## PC O-18:1_22:4

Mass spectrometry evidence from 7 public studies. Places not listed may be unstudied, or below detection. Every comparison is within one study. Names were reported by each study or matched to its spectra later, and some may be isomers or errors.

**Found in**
• MIA PaCa-2 cells (Homo sapiens) [3 studies]
• PANC-1 cells (Homo sapiens) [2 studies]
• dedifferentiated liposarcoma cells (Homo sapiens) [1 study]
• embryonic fibroblasts (Mus musculus) [1 study]
• heart (Mus musculus) [1 study]
• bone marrow-derived macrophages (Mus musculus) [1 study]

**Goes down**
• LPS plus IFNγ vs untreated [bone marrow-derived macrophages from mice]: 2.2× (n=4)